== Q8NFH9, MLL/SEPTIN6 fusion protein, Homo sapiens ==

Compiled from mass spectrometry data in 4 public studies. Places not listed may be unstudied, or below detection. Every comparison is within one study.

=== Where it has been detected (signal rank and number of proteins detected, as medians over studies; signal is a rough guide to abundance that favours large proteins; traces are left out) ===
• KCNR cells — rank 750 of 8700 (1 study)
• T2 cells — rank 600 of 4700 (1 study)
• Mast97 cells — rank 860 of 8700 (1 study)
• MAST109 cells — rank 940 of 8700 (1 study)
• craniopharyngioma — rank 3100 of 5300 (1 study)
• T24 cells — rank 3600 of 5700 (1 study)